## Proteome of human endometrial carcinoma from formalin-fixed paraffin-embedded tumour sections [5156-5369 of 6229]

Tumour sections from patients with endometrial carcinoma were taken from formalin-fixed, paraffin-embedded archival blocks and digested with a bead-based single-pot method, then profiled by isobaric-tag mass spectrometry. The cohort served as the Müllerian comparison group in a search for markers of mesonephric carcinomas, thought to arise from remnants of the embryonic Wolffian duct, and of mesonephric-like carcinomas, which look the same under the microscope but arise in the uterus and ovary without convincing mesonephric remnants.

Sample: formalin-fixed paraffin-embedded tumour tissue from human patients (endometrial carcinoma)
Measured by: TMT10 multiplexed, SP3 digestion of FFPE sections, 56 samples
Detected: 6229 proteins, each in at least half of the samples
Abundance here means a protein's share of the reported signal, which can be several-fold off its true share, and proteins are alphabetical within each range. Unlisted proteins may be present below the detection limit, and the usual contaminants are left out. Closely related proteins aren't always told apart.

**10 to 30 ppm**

| Gene | Protein name |
| --- | --- |
| ACAP1 | Arf-GAP with coiled-coil, ANK repeat and PH domain-containing protein 1 |
| ACP6 | Lysophosphatidic acid phosphatase type 6 |
| ADIPOQ | Adiponectin |
| ALOX5 | Polyunsaturated fatty acid 5-lipoxygenase |
| AMFR | E3 ubiquitin-protein ligase AMFR |
| ANAPC2 | Anaphase-promoting complex subunit 2 |
| ANKRD28 | Serine/threonine-protein phosphatase 6 regulatory ankyrin repeat subunit A |
| ANKRD50 | Ankyrin repeat domain-containing protein 50 |
| AP3M2 | AP-3 complex subunit mu-2 |
| APOC3 | Apolipoprotein C-III |
| ARAP3 | Arf-GAP with Rho-GAP domain, ANK repeat and PH domain-containing protein 3 |
| ARFRP1 | ADP-ribosylation factor-related protein 1 |
| ARHGEF40 | Rho guanine nucleotide exchange factor 40 |
| ATG5 | Autophagy protein 5 |
| ATG9A | Autophagy-related protein 9A |
| ATL2 | Atlastin-2 |
| ATRN | Attractin |
| B3GAT3 | Galactosylgalactosylxylosylprotein 3-beta-glucuronosyltransferase 3 |
| BET1L | BET1-like protein |
| BLOC1S1 | Biogenesis of lysosome-related organelles complex 1 subunit 1 |
| BRMS1L | Breast cancer metastasis-suppressor 1-like protein |
| C1D | Nuclear nucleic acid-binding protein C1D |
| C5AR1 | C5a anaphylatoxin chemotactic receptor 1 |
| CABIN1 | Calcineurin-binding protein cabin-1 |
| CAPN5 | Calpain-5 |
| CD38 | ADP-ribosyl cyclase/cyclic ADP-ribose hydrolase 1 |
| CDAN1 | Codanin-1 |
| CDC42EP2 | Cdc42 effector protein 2 |
| CDK6 | Cyclin-dependent kinase 6 |
| CEBPB | CCAAT/enhancer-binding protein beta |
| CEP128 | Centrosomal protein of 128 kDa |
| CFAP36 | Cilia- and flagella-associated protein 36 |
| CHAF1A | Chromatin assembly factor 1 subunit A |
| CHCHD1 | Small ribosomal subunit protein mS37 |
| CHKB | Choline/ethanolamine kinase |
| CHRAC1 | Chromatin accessibility complex protein 1 |
| CILP | Cartilage intermediate layer protein 1 |
| CIT | Citron Rho-interacting kinase |
| CMIP | C-Maf-inducing protein |
| CNNM3 | Metal transporter CNNM3 |
| COMMD6 | COMM domain-containing protein 6 |
| COPS6 | COP9 signalosome complex subunit 6 |
| CPQ | Carboxypeptidase Q |
| CTHRC1 | Collagen triple helix repeat-containing protein 1 |
| CTNND2 | Catenin delta-2 |
| CUEDC2 | CUE domain-containing protein 2 |
| CUL4A | Cullin-4A |
| CUTA | Protein CutA |
| CYB5R2 | NADH-cytochrome b5 reductase 2 |
| DAGLB | Diacylglycerol lipase-beta |
| DCAF11 | DDB1- and CUL4-associated factor 11 |
| DCAF16 | DDB1- and CUL4-associated factor 16 |
| DCUN1D3 | DCN1-like protein 3 |
| DCUN1D5 | DCN1-like protein 5 |
| DDHD1 | Phospholipase DDHD1 |
| DHPS | Deoxyhypusine synthase |
| DLG3 | Disks large homolog 3 |
| DLX6 | Homeobox protein DLX-6 |
| DUS1L | tRNA-dihydrouridine(16/17) synthase [NAD(P)(+)]-like |
| DYNC2H1 | Cytoplasmic dynein 2 heavy chain 1 |
| EHD3 | EH domain-containing protein 3 |
| EI24 | Etoposide-induced protein 2.4 homolog |
| ENGASE | Cytosolic endo-beta-N-acetylglucosaminidase |
| EPB42 | Protein 4.2 |
| ERCC4 | DNA repair endonuclease XPF |
| ESF1 | ESF1 homolog |
| EXOSC3 | Exosome complex component RRP40 |
| FANCE | Fanconi anemia group E protein |
| FKBP1A | Peptidyl-prolyl cis-trans isomerase FKBP1A |
| GALK2 | N-acetylgalactosamine kinase |
| GINS4 | DNA replication complex GINS protein SLD5 |
| GNB1L | Guanine nucleotide-binding protein subunit beta-like protein 1 |
| GNE | Bifunctional UDP-N-acetylglucosamine 2-epimerase/N-acetylmannosamine kinase |
| GNPAT | Dihydroxyacetone phosphate acyltransferase |
| GORASP1 | Golgi reassembly-stacking protein 1 |
| GPATCH1 | G patch domain-containing protein 1 |
| GPATCH4 | G patch domain-containing protein 4 |
| GSTCD | Glutathione S-transferase C-terminal domain-containing protein |
| HAX1 | HCLS1-associated protein X-1 |
| HIRA | Protein HIRA |
| HSD17B11 | Estradiol 17-beta-dehydrogenase 11 |
| IFT88 | Intraflagellar transport protein 88 homolog |
| IGLV1-47 | Immunoglobulin lambda variable 1-47 |
| INPP1 | Inositol polyphosphate 1-phosphatase |
| INTS10 | Integrator complex subunit 10 |
| INTS11 | Integrator complex subunit 11 |
| INTS2 | Integrator complex subunit 2 |
| IRS2 | Insulin receptor substrate 2 |
| JAK1 | Tyrosine-protein kinase JAK1 |
| JAM2 | Junctional adhesion molecule B |
| JMJD1C | Probable JmjC domain-containing histone demethylation protein 2C |
| KIF11 | Kinesin-like protein KIF11 |
| KIF23 | Kinesin-like protein KIF23 |
| LIMD2 | LIM domain-containing protein 2 |
| LRCH1 | Leucine-rich repeat and calponin homology domain-containing protein 1 |
| LRIG1 | Leucine-rich repeats and immunoglobulin-like domains protein 1 |
| MADD | MAP kinase-activating death domain protein |
| MAN1B1 | Endoplasmic reticulum mannosyl-oligosaccharide 1,2-alpha-mannosidase |
| MAP3K6 | Mitogen-activated protein kinase kinase kinase 6 |
| MCRS1 | Microspherule protein 1 |
| MED4 | Mediator of RNA polymerase II transcription subunit 4 |
| MEIS2 | Homeobox protein Meis2 |
| MGST2 | Microsomal glutathione S-transferase 2 |
| Mgu | Uroporphyrinogen-III synthase |
| MIEF1 | Mitochondrial dynamics protein MIEF1 |
| MKRN2 | E3 ubiquitin-protein ligase makorin-2 |
| MLLT1 | Protein ENL |
| MLLT6 | Protein AF-17 |
| MLXIP | MLX-interacting protein |
| MROH6 | Maestro heat-like repeat-containing protein family member 6 |
| MRPL13 | Large ribosomal subunit protein uL13m |
| MRPL20 | Large ribosomal subunit protein bL20m |
| MRPS2 | Small ribosomal subunit protein uS2m |
| MRPS6 | Small ribosomal subunit protein bS6m |
| MT1E | Metallothionein-1E |
| MTG1 | Mitochondrial ribosome-associated GTPase 1 |
| MTM1 | Myotubularin |
| NDUFAF7 | Protein arginine methyltransferase NDUFAF7, mitochondrial |
| NDUFB1 | NADH dehydrogenase [ubiquinone] 1 beta subcomplex subunit 1 |
| NECTIN4 | Nectin-4 |
| NHSL1 | NHS-like protein 1 |
| NLRP2 | NACHT, LRR and PYD domains-containing protein 2 |
| NUDT12 | NAD-capped RNA hydrolase NUDT12 |
| OBI1 | ORC ubiquitin ligase 1 |
| ODF2 | Outer dense fiber protein 2 |
| OXA1L | Mitochondrial inner membrane protein OXA1L |
| PCIF1 | mRNA (2'-O-methyladenosine-N(6)-)-methyltransferase |
| PGK2 | Phosphoglycerate kinase 2 |
| PI4KB | Phosphatidylinositol 4-kinase beta |
| PLCL1 | Inactive phospholipase C-like protein 1 |
| PLTP | Phospholipid transfer protein |
| PLXNB1 | Plexin-B1 |
| PPP3CC | Serine/threonine-protein phosphatase 2B catalytic subunit gamma isoform |
| PPP4R3B | Serine/threonine-protein phosphatase 4 regulatory subunit 3B |
| PRKCI | Protein kinase C iota type |
| PRKX | cAMP-dependent protein kinase catalytic subunit PRKX |
| PRSS8 | Prostasin |
| QRSL1 | Glutamyl-tRNA(Gln) amidotransferase subunit A, mitochondrial |
| RAB12 | Ras-related protein Rab-12 |
| RAB3D | Ras-related protein Rab-3D |
| RAPGEF6 | Rap guanine nucleotide exchange factor 6 |
| RBM7 | RNA-binding protein 7 |
| REPIN1 | DNA-binding protein REPIN1 |
| RESF1 | Retroelement silencing factor 1 |
| RETREG3 | Reticulophagy regulator 3 |
| RFX2 | DNA-binding protein RFX2 |
| RIPK3 | Receptor-interacting serine/threonine-protein kinase 3 |
| RPAP2 | Putative RNA polymerase II subunit B1 CTD phosphatase RPAP2 |
| RUSF1 | RUS family member 1 |
| RYR2 | Ryanodine receptor 2 |
| S100A2 | Protein S100-A2 |
| S100P | Protein S100-P |
| SBSPON | Somatomedin-B and thrombospondin type-1 domain-containing protein |
| SEC11A | Signal peptidase complex catalytic subunit SEC11A |
| SELENOO | Protein adenylyltransferase SelO, mitochondrial |
| SFSWAP | Splicing factor, suppressor of white-apricot homolog |
| SFT2D3 | Vesicle transport protein SFT2C |
| SH2B1 | SH2B adapter protein 1 |
| SH3D19 | SH3 domain-containing protein 19 |
| SLC12A9 | Solute carrier family 12 member 9 |
| SLC2A14 | Solute carrier family 2, facilitated glucose transporter member 14 |
| SLC39A10 | Zinc transporter ZIP10 |
| SMAD3 | Mothers against decapentaplegic homolog 3 |
| SMYD3 | Histone-lysine N-methyltransferase SMYD3 |
| SOX9 | Transcription factor SOX-9 |
| SP2 | Transcription factor Sp2 |
| SPAG7 | Sperm-associated antigen 7 |
| SPARC | SPARC |
| SPG7 | Mitochondrial inner membrane m-AAA protease component paraplegin |
| SSU72 | RNA polymerase II subunit A C-terminal domain phosphatase SSU72 |
| STON2 | Stonin-2 |
| STX10 | Syntaxin-10 |
| SUMF1 | Formylglycine-generating enzyme |
| SURF4 | Surfeit locus protein 4 |
| TAB2 | TGF-beta-activated kinase 1 and MAP3K7-binding protein 2 |
| TAF10 | Transcription initiation factor TFIID subunit 10 |
| TARS3 | Threonine--tRNA ligase 2, cytoplasmic |
| TDRKH | Tudor and KH domain-containing protein |
| THSD7A | Thrombospondin type-1 domain-containing protein 7A |
| TIMP3 | Metalloproteinase inhibitor 3 |
| TLR2 | Toll-like receptor 2 |
| TMEM126A | Transmembrane protein 126A |
| TMEM63A | Mechanosensitive cation channel TMEM63A |
| TNFAIP8 | Tumor necrosis factor alpha-induced protein 8 |
| TRABD | TraB domain-containing protein |
| TRAPPC2L | Trafficking protein particle complex subunit 2-like protein |
| TRIM24 | Transcription intermediary factor 1-alpha |
| TRIM26 | Tripartite motif-containing protein 26 |
| TRIM29 | Tripartite motif-containing protein 29 |
| TRMT5 | tRNA (guanine(37)-N(1))-methyltransferase |
| TSGA10 | Testis-specific gene 10 protein |
| TTF2 | Transcription termination factor 2 |
| TVP23C | Golgi apparatus membrane protein TVP23 homolog C |
| UBE2C | Ubiquitin-conjugating enzyme E2 C |
| UBL5 | Ubiquitin-like protein 5 |
| UCKL1 | Uridine-cytidine kinase-like 1 |
| UGT2B7 | UDP-glucuronosyltransferase 2B7 |
| UPP1 | Uridine phosphorylase 1 |
| USP15 | Ubiquitin carboxyl-terminal hydrolase 15 |
| UTP18 | U3 small nucleolar RNA-associated protein 18 homolog |
| VAMP2 | Vesicle-associated membrane protein 2 |
| WDR26 | WD repeat-containing protein 26 |
| WDR55 | WD repeat-containing protein 55 |
| WDR59 | GATOR2 complex protein WDR59 |
| WDR7 | WD repeat-containing protein 7 |
| WIPI1 | WD repeat domain phosphoinositide-interacting protein 1 |
| XYLT2 | Xylosyltransferase 2 |
| YOD1 | Ubiquitin thioesterase OTU1 |
| ZBTB14 | Zinc finger and BTB domain-containing protein 14 |
| ZDHHC20 | Palmitoyltransferase ZDHHC20 |
| ZFAND2B | AN1-type zinc finger protein 2B |
| ZFYVE21 | Zinc finger FYVE domain-containing protein 21 |
| ZNF384 | Zinc finger protein 384 |
| ZNRD2 | Protein ZNRD2 |